Title: cfap20 Cilia- and flagella-associated protein 20 in Danio rerio

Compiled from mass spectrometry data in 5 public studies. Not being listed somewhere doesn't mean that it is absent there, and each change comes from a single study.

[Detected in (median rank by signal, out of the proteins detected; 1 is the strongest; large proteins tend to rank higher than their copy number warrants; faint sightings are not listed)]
  sperm — #520 of 4700 (1 study)
  PAC2 cells — #3100 of 6400 (1 study)
  embryo — #3800 of 5700 (2 studies, 2300 to 5300)
  larva — #4000 of 6000 (1 study)